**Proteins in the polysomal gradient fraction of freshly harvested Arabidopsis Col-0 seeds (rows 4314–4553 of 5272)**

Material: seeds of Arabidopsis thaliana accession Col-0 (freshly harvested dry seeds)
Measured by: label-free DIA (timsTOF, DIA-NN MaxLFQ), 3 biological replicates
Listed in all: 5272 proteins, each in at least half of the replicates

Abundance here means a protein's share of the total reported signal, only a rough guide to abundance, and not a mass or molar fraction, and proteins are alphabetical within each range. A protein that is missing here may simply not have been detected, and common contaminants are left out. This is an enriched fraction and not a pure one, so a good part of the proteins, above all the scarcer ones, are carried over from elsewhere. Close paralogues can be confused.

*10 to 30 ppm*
Allene oxide cyclase 3, chloroplastic (AOC3); known location: plastid and chloroplast
cAMP-regulated phosphoprotein 19-related protein (At1g69510)
Probable magnesium transporter NIPA4 (At1g71900); known location: cell membrane and early endosome
Thioredoxin F1, chloroplastic (At3g02730); known location: plastid and chloroplast
Deoxyhypusine hydroxylase (At3g58180)
Probable receptor-like protein kinase At5g18500 (At5g18500); known location: cell membrane
Alpha/beta-Hydrolases superfamily protein (At5g18630)
DUF21 domain-containing protein At4g14240 (CBSDUF1); known location: membrane
7-dehydrocholesterol reductase-like protein (F6I1.17)
Alpha-glucan water dikinase 1, chloroplastic (GWD1); known location: plastid and chloroplast
indole-3-glycerol-phosphate synthase (MIF21.11)
glucose-6-phosphate 1-epimerase (MJB24.14)
Outer envelope protein 64, mitochondrial (OM64); known location: mitochondrion
Subtilisin-like protease SBT1.2 (SBT1.2); known location: secreted and extracellular space
G-type lectin S-receptor-like serine/threonine-protein kinase SD2-5 (SD25); known location: membrane
Squamosa promoter-binding-like protein 14 (SPL14); known location: nucleus and cytoplasm
U3 snoRNP-associated protein-like YAO (YAO); known location: nucleus and nucleolus

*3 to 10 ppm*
5-formyltetrahydrofolate cyclo-ligase, mitochondrial (5FCL); known location: mitochondrion
Abscisic-aldehyde oxidase (AAO3); known location: cytoplasm
Maltase (AGLU1)
PHD finger protein ALFIN-LIKE 2 (AL2); known location: nucleus
Phospholipid-transporting ATPase 1 (ALA1); known location: endoplasmic reticulum and cell membrane
THO complex subunit 4B (ALY2); known location: nucleus and nucleoplasm
AP-5 complex subunit mu (AP5M); known location: cytoplasmic vesicle membrane
Probable arabinosyltransferase ARAD2 (ARAD2); known location: Golgi
Late embryogenesis abundant protein 3 (At1g03120); known location: cytoplasm and nucleus
Zinc finger CCCH domain-containing protein 3 (At1g04990); known location: nucleus
Uncharacterized protein At1g17030/F20D23_27 (At1g17030)
At1g18470 (At1g18470)
F18O14.9 (At1g19370)
BZIP transcription factor, putative (DUF1664) (At1g24267)
AT1G30130 protein (At1g30130)
At1g47310 (At1g47310)
F2J10.10 protein (At1g50020)
Coatomer subunit zeta-1 (At1g60970); known location: cytoplasm and Golgi
At1g64330 (At1g64330)
ARM repeat superfamily protein (At1g65220)
At1g65720/F1E22_13 (At1g65720)
Testis-expressed sequence 2-like protein (DUF2404) (At1g73200)
EP1-like glycoprotein 4 (At1g78860); known location: secreted and cell wall
At1g80930/F23A5_23 (At1g80930)
Gls protein (DUF810) (At2g20010)
Expressed protein (At2g21440)
Uncharacterized protein At2g24330 (At2g24330)
Vacuolar-processing enzyme alpha-isozyme (At2g25940); known location: vacuole
Ureidoglycolate hydrolase (At2g35820)
DExH-box ATP-dependent RNA helicase DExH1 (At2g35920)
Galactose oxidase/kelch repeat superfamily protein (At2g36360)
Probable methyltransferase PMT19 (At2g43200); known location: endoplasmic reticulum
Nucleusenvelope protein (At2g43630)
Glycerol-3-phosphate dehydrogenase [NAD(+)] At3g07690, cytosolic (At3g07690); known location: cytoplasm
Zinc finger CCCH domain-containing protein 36 (At3g12130)
Crooked neck protein, putative / cell cycle protein (At3g13210)
Serine-threonine kinase receptor-associated protein (At3g15610)
AT3g24190/MUJ8_17 (At3g24190)
3-dehydroquinate synthase (At3g28760)
Nascent polypeptide-associated complex subunit alpha-like protein 2 (At3g49470)
Uncharacterized protein (At3g50370)
Ypt/Rab-GAP domain of gyp1p superfamily protein (At3g55020)
RNA cytidine acetyltransferase 2 (At3g57940); known location: nucleus and nucleolus
Importin beta-like SAD2 homolog (At3g59020); known location: cytoplasm and nucleus
Metal ion-binding protein (At3g62010)
Probable pre-mRNA-splicing factor ATP-dependent RNA helicase DEAH2 (At3g62310)
Putative transcription elongation factor SPT5 homolog 1 (At4g08350); known location: nucleus
Molybdopterin synthase sulfur carrier subunit (At4g10100); known location: cytoplasm
Transcription elongation factor (TFIIS) family protein (At4g24200)
At4g25180 (At4g25180)
At4g28020 (At4g28015)
Dem-like protein (At4g33400)
DNAJ heat shock family protein (At5g01390)
Probable inactive receptor kinase At5g10020 (At5g10020); known location: membrane
18S rRNA aminocarboxypropyltransferase (At5g10070)
At5g14550 (At5g14550)
Protein kinase superfamily protein (At5g14720)
glucan endo-1,3-beta-D-glucosidase (At5g15870)
ABC1 family protein (At5g24810)
NADH dehydrogenase [ubiquinone] 1 alpha subcomplex subunit 2 (At5g47890); known location: mitochondrion
Endoplasmic reticulum transmembrane protein (At5g48660)
Autophagy-related protein 8h (ATG8H); known location: cytoplasmic vesicle and autophagosome membrane
Translocation protein SEC62 (ATSEC62)
AT3g18370/MYF24_8 (ATSYTF)
UDP-D-apiose/UDP-D-xylose synthase 1 (AXS1); known location: cytoplasm
Probable sodium/metabolite cotransporter BASS4, chloroplastic (BASS4); known location: membrane and plastid
Bifunctional nuclease 2 (BBD2); known location: nucleus
Ribosome biogenesis protein BRX1 homolog 2 (BRIX1-2); known location: nucleus and nucleolus
Serine/threonine-protein kinase BSK5 (BSK5); known location: cell membrane
TATA-binding protein-associated factor BTAF1 (BTAF1); known location: nucleus
Carbon catabolite repressor protein 4 homolog 1 (CCR4-1); known location: nucleus and cytoplasm
Carbon catabolite repressor protein 4 homolog 6 (CCR4-6); known location: nucleus and cytoplasm
Protein CHROMATIN REMODELING 5 (CHR5); known location: nucleus
Cold shock domain-containing protein 4 (CSP4); known location: cytoplasm and nucleus
Protein COP1 SUPPRESSOR 2 (CSU2); known location: nucleus
Beta-fructofuranosidase, insoluble isoenzyme CWINV2 (CWINV2); known location: secreted and extracellular space
Peptidyl-prolyl cis-trans isomerase CYP65 (CYP65); known location: nucleus
Peptidyl-prolyl cis-trans isomerase CYP71 (CYP71); known location: nucleus
Cytochrome P450 (CYP72A7)
3-epi-6-deoxocathasterone 23-monooxygenase CYP90C1 (CYP90C1); known location: endoplasmic reticulum
FHA domain-containing protein DDL (DDL); known location: nucleus
At4g17370 (DL4720W)
Ubiquitin domain-containing protein DSK2b (DSK2B); known location: nucleus and cytoplasm
Calcium-transporting ATPase 4, endoplasmic reticulum-type (ECA4); known location: membrane
At5g16260 (ELF9)
Obg-like ATPase 1 (ENGD-2)
DNA-binding protein-like (F16L2_40)
non-specific serine/threonine protein kinase (F17J16_160)
At3g57000 (F24I3.80)
At1g52420 (F6D8.36)
1-phosphatidylinositol-3-phosphate 5-kinase FAB1A (FAB1A); known location: endosome membrane
Omega-6 fatty acid desaturase, chloroplastic (FAD6); known location: plastid and chloroplast
Ferritin-1, chloroplastic (FER1); known location: plastid and chloroplast
Fructokinase-like 1, chloroplastic (FLN1); known location: plastid and chloroplast
Superoxide dismutase [Fe] 1, chloroplastic (FSD1); known location: cell membrane and plastid
Ferredoxin-thioredoxin reductase catalytic chain, chloroplastic (FTRC); known location: plastid and chloroplast
Nuclear transport factor 2 (NTF2) family protein with RNA binding (RRM-RBD-RNP motifs) domain-containing protein (G3BP-LIKE)
Gamma-tubulin complex component 4 (GCP4); known location: cytoplasm and cytoskeleton
Protein GET1 (GET1); known location: endoplasmic reticulum
Glutathione S-transferase F6 (GSTF6/GSTF7); known location: cytoplasm and cytosol
Glutathione S-transferase L2, chloroplastic (GSTL2); known location: plastid and chloroplast
GPCR-type G protein 2 (GTG2); known location: cell membrane and Golgi
DNA gyrase subunit B, chloroplastic (GYRBC); known location: plastid and chloroplast
Histone acetyltransferase GCN5 (HAG1); known location: nucleus
Protein HIGH CHLOROPHYLL FLUORESCENCE PHENOTYPE 173, chloroplastic (HCF173); known location: plastid and chloroplast
Histone deacetylase 15 (HDA15); known location: nucleus and cytoplasm
Adenylylsulfatase HINT1 (HINT1); known location: peroxisome and plastid
Zinc finger (C3HC4-type RING finger) family protein (IAP1)
ARM repeat superfamily protein (IMB4)
Isopentenyl phosphate kinase (IPK); known location: cytoplasm and cytosol
Probable serine/threonine protein kinase IREH1 (IREH1)
Beta-1,4-xylosyltransferase IRX14 (IRX14); known location: Golgi
Protein IWS1 homolog 1 (IWS1); known location: nucleus
K(+) efflux antiporter 4 (KEA4); known location: Golgi and prevacuolar compartment membrane
Kinesin-like protein KIN-14B (KIN14B); known location: cell membrane
Long chain acyl-CoA synthetase 1 (LACS1); known location: endoplasmic reticulum
Photosystem I chlorophyll a/b-binding protein 3-1, chloroplastic (LHCA3); known location: plastid and chloroplast
Immunoglobulin (LOT)
AT3g05090/T12H1_5 (LRS1)
Leucine-rich repeat extensin-like protein 5 (LRX5); known location: secreted and cell wall
GTPase LSG1-2 (LSG1-2); known location: cytoplasm and nucleus
Non-specific lipid-transfer protein 11 (LTP11)
MAP3K epsilon protein kinase 1 (M3KE1); known location: cytoplasm and cytoskeleton
Methyl-CpG-binding domain-containing protein 9 (MBD9); known location: nucleus
Mediator of RNA polymerase II transcription subunit 25 (MED25); known location: nucleus
Mitogen-activated protein kinase kinase kinase 1 (MEKK1); known location: cell membrane and endosome
C3HC zinc finger-like protein (MEM1)
Cell division topological specificity factor homolog, chloroplastic (MINE1); known location: plastid and chloroplast
AT3g15450/MJK13_11 (MJK13.11)
Protein prenylyltransferase superfamily protein (MKP11.12)
MLP-like protein 423 (MLP423)
Proline-rich extensin-like family protein (MNC17.8)
Monooxygenase 2 (MO2)
Protein MODIFIER OF SNC1 1 (MOS1)
AT5g54540/MRB17_4 (MRB17.4)
Mitochondrial transcription termination factor family protein (MTERF7)
Kinase superfamily with octicosapeptide/Phox/Bem1p domain-containing protein (MUA2.19)
F10A16.15 protein (MUG7)
At5g02130 (NDP1)
Protein NUCLEOLAR COMPLEX ASSOCIATED 4 (NOC4); known location: nucleus and nucleolus
Protein NRT1/ PTR FAMILY 2.10 (NPF2.10); known location: cell membrane
DNA-directed RNA polymerases II, IV and V subunit 10 (NRPB10); known location: nucleus
Nudix hydrolase 2 (NUDT2)
Nuclear pore complex protein NUP214 (NUP214); known location: nucleus and nuclear pore complex
Outer envelope pore protein 24A, chloroplastic (OEP24A); known location: plastid and etioplast membrane
O-fucosyltransferase 5 (OFUT5); known location: membrane
Oligopeptide transporter 3 (OPT3); known location: membrane
Serine--tRNA ligase, chloroplastic/mitochondrial (OVA7); known location: plastid and chloroplast
Phytanoyl-CoA dioxygenase (PAHX)
Probable inactive purple acid phosphatase 27 (PAP27); known location: secreted
Sister chromatid cohesion protein PDS5 homolog D (PDS5D); known location: nucleus
Proline-rich receptor-like protein kinase PERK8 (PERK8); known location: cell membrane
Protein PEROXIN-4 (PEX4); known location: peroxisome
Peroxisome biogenesis protein 7 (PEX7); known location: cytoplasm and cytosol
Prefoldin subunit 1 (PFD1); known location: cytoplasm and nucleus
Phosphatidylglycerophosphate phosphatase 1, chloroplastic/mitochondrial (PGPP1); known location: plastid and chloroplast
Phosphatidylinositol 4-kinase alpha 1 (PI4KA1); known location: membrane and cytoplasm
Myosin heavy chain, embryonic smooth protein (PICL)
Protein PHOTOPERIOD-INDEPENDENT EARLY FLOWERING 1 (PIE1); known location: nucleus
Protein-L-isoaspartate O-methyltransferase 1 (PIMT1); known location: cytoplasm
Protein PIR (PIR)
Pectinesterase/pectinesterase inhibitor 18 (PME18); known location: secreted and cell wall
Probable pectinesterase 53 (PME53); known location: secreted and cell wall
Protochlorophyllide reductase C, chloroplastic (PORC); known location: plastid and chloroplast
Serine/threonine-protein phosphatase PP2A-5 catalytic subunit (PP2A5); known location: cytoplasm and cytosol
F-box protein PP2-B1 (PP2B1); known location: nucleus
Phosphoenolpyruvate carboxylase 3 (PPC3); known location: cytoplasm
Protoporphyrinogen oxidase 1, chloroplastic (PPOX1); known location: plastid and chloroplast
Probable protein arginine N-methyltransferase 3 (PRMT3); known location: cytoplasm and cytosol
Pre-mRNA-processing protein 40A (PRP40A); known location: nucleus
U-box domain-containing protein 4 (PUB4)
U-box domain-containing protein 43 (PUB43)
Phosphoribosylamine--glycine ligase, chloroplastic (PUR2); known location: plastid and chloroplast
Vesicle-associated protein 2-2 (PVA22); known location: endoplasmic reticulum
Ras-related protein RABA1c (RABA1C); known location: cell membrane
Probable ubiquitin receptor RAD23a (RAD23A); known location: nucleus and cytoplasm
Respiratory burst oxidase homolog protein D (RBOHD); known location: membrane
Low-temperature-induced 78 kDa protein (RD29A); known location: cytoplasm
Geranylgeranyl transferase type-2 subunit beta 1 (RGTB1)
DEAD-box ATP-dependent RNA helicase 3, chloroplastic (RH3); known location: plastid and chloroplast
DEAD-box ATP-dependent RNA helicase 35 (RH35)
DEAD-box ATP-dependent RNA helicase 6 (RH6); known location: cytoplasm and p-body
Putative E3 ubiquitin-protein ligase RING1a (RING1A); known location: nucleus
Receptor-like protein 55 (RLP55); known location: cell membrane
Homeobox-DDT domain protein RLT2 (RLT2); known location: nucleus
Small ribosomal subunit protein uS8x (RPS15AD)
Protein RRP6-like 2 (RRP6L2); known location: nucleus and nucleolus
Serine/arginine-rich splicing factor RS2Z33 (RS2Z33); known location: nucleus
Preprotein translocase subunit SCY2, chloroplastic (SCY2); known location: plastid and chloroplast
Protein translocase subunit SECA2, chloroplastic (SECA2); known location: plastid and chloroplast
Structural maintenance of chromosomes protein 1 (SMC1); known location: nucleus and chromosome
Cycloartenol-C-24-methyltransferase (SMT1)
Suppressor of mec-8 and unc-52 protein homolog 1 (SMU1); known location: nucleus
Paired amphipathic helix protein Sin3-like 1 (SNL1); known location: nucleus
Probable starch synthase 4, chloroplastic/amyloplastic (SS4); known location: plastid and chloroplast
Protein STRICTOSIDINE SYNTHASE-LIKE 11 (SSL11); known location: vacuole
Septin and tuftelin-interacting protein 1 homolog 1 (STIPL1); known location: nucleus
SUN domain-containing protein 2 (SUN2); known location: nucleus and cytoplasm
Sucrose synthase 1 (SUS1)
T17J13.180
Protein trichome birefringence-like 38 (TBL38); known location: membrane
Protein trichome birefringence-like 5 (TBL5); known location: membrane
Transcription factor TGA5 (TGA5); known location: nucleus
TOM1-like protein 3 (TOL3); known location: membrane
Mitochondrial import receptor subunit TOM20-3 (TOM20-3); known location: mitochondrion
At1g56440 (TPR5)
1,8-cineole synthase 1, chloroplastic (TPS27/TPS23); known location: plastid and chloroplast
Trafficking protein particle complex subunit (TRAPPC5)
3-dehydrosphinganine reductase TSC10A (TSC10A); known location: endoplasmic reticulum
Inorganic pyrophosphatase TTM2 (TTM2); known location: mitochondrion
Ubiquitin carboxyl-terminal hydrolase 18 (UBP18); known location: membrane
UDP-glycosyltransferase 76C1 (UGT76C1)
UDP-glycosyltransferase 76E11 (UGT76E11)
UDP-glycosyltransferase 91B1 (UGT91B1)
Ureide permease 4 (UPS4); known location: membrane
Sequence-specific DNA binding transcription factor (VFP5)
V-type proton ATPase subunit G1 (VHA-G1); known location: cell membrane and vacuole
Vacuolar protein sorting-associated protein 60.2 (VPS60-2); known location: endosome and multivesicular body membrane
Protein WVD2-like 4 (WDL4); known location: cytoplasm and cytoskeleton
Myosin-8 (XI-B); known location: cytoplasm
Xyloglucan 6-xylosyltransferase 1 (XXT1); known location: Golgi
Zinc finger transcription factor YY1 (YY1); known location: nucleus
Polynucleotide 3'-phosphatase ZDP (ZDP); known location: nucleus and nucleoplasm